Major facilitator superfamily domain-containing protein 10 (MFSD10) in Bos taurus [Q0P5M9]

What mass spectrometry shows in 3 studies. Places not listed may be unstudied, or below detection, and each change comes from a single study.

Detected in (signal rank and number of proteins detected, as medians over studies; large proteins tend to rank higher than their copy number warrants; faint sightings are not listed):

• granulosa cells  rank 1700 of 4100 (1 study)
• myoblasts  rank 3200 of 4800 (1 study)
• kidney  rank 3600 of 5200 (1 study)